# Plasmodium berghei nucleosome assembly protein (PBANKA_0819900)

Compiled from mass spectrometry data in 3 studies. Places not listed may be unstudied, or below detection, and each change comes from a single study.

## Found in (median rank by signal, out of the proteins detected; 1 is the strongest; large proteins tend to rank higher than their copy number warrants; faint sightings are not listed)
zygotes: no. 80 of 1200 (1 study)
schizonts: no. 400 of 1800 (1 study)
salivary gland (Anopheles gambiae with Plasmodium berghei): no. 2000 of 3000 (1 study)